## MKRN2 (E3 ubiquitin-protein ligase makorin-2), Sus scrofa

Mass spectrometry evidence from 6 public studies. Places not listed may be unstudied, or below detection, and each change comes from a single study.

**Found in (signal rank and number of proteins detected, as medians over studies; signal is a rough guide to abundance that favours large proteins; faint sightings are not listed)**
- granulosa cells; no. 2000 of 4300 (1 study)
- left ventricle; no. 2900 of 5000 (1 study)
- pancreatic ductal organoids; no. 3800 of 8300 (1 study)
- left atrium; no. 3200 of 5200 (1 study)
- right ventricle; no. 3200 of 5000 (1 study)
- right atrium; no. 3300 of 5200 (1 study)
- pancreas; no. 4000 of 6500 (2 studies, 3900 to 4000)
- pituitary gland; no. 4100 of 6400 (1 study)